# Sus scrofa ceramide synthase 4 (LASS4), mRNA. (CERS4), Sus scrofa [ENSSSCP00000014448]

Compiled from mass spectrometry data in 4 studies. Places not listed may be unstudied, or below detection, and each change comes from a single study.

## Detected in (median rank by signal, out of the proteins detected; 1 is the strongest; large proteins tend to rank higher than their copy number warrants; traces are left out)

• liver  #790 of 5600 (1 study)
• oocytes  #690 of 1700 (1 study)
• left ventricle  #2600 of 5000 (1 study)
• left atrium  #2800 of 5200 (1 study)
• right ventricle  #2900 of 5000 (1 study)
• right atrium  #3200 of 5200 (1 study)
• anterior pituitary cells  #4100 of 6400 (1 study)